**Primary metabolites in blood plasma of healthy adult humans by GC-TOF MS**

Fasting blood was collected from healthy adult volunteers of normal body weight, who served as controls in a study of nonalcoholic fatty liver disease. Small polar metabolites were extracted and chemically derivatized, then measured by gas chromatography coupled to time-of-flight mass spectrometry, a method suited to sugars, amino acids, organic acids and free fatty acids.

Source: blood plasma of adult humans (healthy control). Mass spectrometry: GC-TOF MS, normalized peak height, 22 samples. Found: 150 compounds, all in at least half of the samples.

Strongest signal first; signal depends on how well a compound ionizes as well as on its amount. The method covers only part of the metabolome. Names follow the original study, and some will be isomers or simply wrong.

* Glucose
* Stearic acid
* Pyroglutamic acid
* Urea
* Valine
* Alanine
* Leucine
* Tyrosine
* Glutamine
* Palmitic acid
* Citric acid
* Ornithine
* Lactic acid
* Uric acid
* Proline
* Glycine
* Isoleucine
* Glycerol
* Phosphate
* Mannose
* Phenylalanine
* Oxalic acid
* Threonine
* myo-Inositol
* Lysine
* Serine
* 2-Hydroxybutyric acid
* beta-Alanine
* 2-Aminobutyric acid
* Pentadecanoic acid
* Benzoic acid
* Hydroxycarbamic acid
* Nicotinic acid
* Inositol 4-phosphate
* Pelargonic acid
* Aminomalonic acid
* Glutamic acid
* Shikimic acid
* 6-Phosphogluconic acid
* Methionine sulfoxide
* 3-Hydroxybutyric acid
* Methionine
* Ethanolamine
* Creatinine
* Tryptophan
* Glyceric acid
* Threonic acid
* Lyxitol
* Arachidic acid
* Citrulline
* Aspartic acid
* Indole-3-acetic acid
* Alloxanic acid
* 3-Aminoisobutyric acid
* Erythritol
* Heptadecanoic acid
* Pseudouridine
* Cysteine
* Lauric acid
* Histidine
* 2-Deoxytetronic acid
* Indole-3-lactic acid
* Mannitol
* Cholesterol
* 4-Hydroxybutyric acid
* 2-Ketoisocaproic acid
* Indole-3-propionic acid
* Ascorbic acid
* Pyrophosphate
* Oleic acid
* Asparagine
* Hexuronic acid
* Hexitol
* Myristic acid
* Benzyl alcohol
* Isothreonic acid
* Fructose
* Dehydroascorbic acid
* Glucose 1-phosphate
* 1,3-Propanediol
* Uridine
* Succinic acid
* Caprylic acid
* Isocitric acid
* Norepinephrine
* Sorbitol
* Maltose
* Quinic acid
* Threitol
* 3,6-Anhydrogalactose
* Glycerol 3-galactoside
* Malic acid
* Linoleic acid
* Phenylethylamine
* Capric acid
* 2,4-Diaminobutyric acid
* Fumaric acid
* Gluconic acid
* Putrescine
* Xylitol
* Ribonic acid
* Ribitol
* Glycolic acid
* Galactonic acid
* Pyruvic acid
* Levoglucosan
* Ribose
* Lactulose
* Hypoxanthine
* Phosphoenolpyruvic acid
* Sucrose
* Xylulose
* UDP-glucuronic acid
* Fucose
* CMP
* Glycerol 3-phosphate
* Lactose
* Xylose
* Glucaric acid
* Palmitoleic acid
* Glycerol 2-phosphate
* N-Acetylhexosamine
* 2-Aminoadipic acid
* Uracil
* 2-Hydroxyglutaric acid
* Phosphoethanolamine
* Ribose 5-phosphate
* MG 17:0
* UDP-N-acetylglucosamine
* Nicotinamide
* Adenine
* Fructose 1-phosphate
* Xanthine
* 3-Phosphoglyceric acid
* Pantothenic acid
* Maltotriose
* Fructose 6-phosphate
* Hexose 6-phosphate
* Sulfuric acid
* Guanosine
* Adenosine
* Ribulose 5-phosphate
* Phosphoserine
* Tartaric acid
* Inosine
* Glucose 6-phosphate
* Taurine
* Xylonolactone
* Galactose 6-phosphate
* Lactitol

Glucose, urea, and the branched-chain and other amino acids sit near the top, as expected for fasting plasma, along with free stearic and palmitic acids. Pyroglutamic acid ranks high partly because glutamine and glutamate cyclize to it during derivatization, so its level overstates the native compound.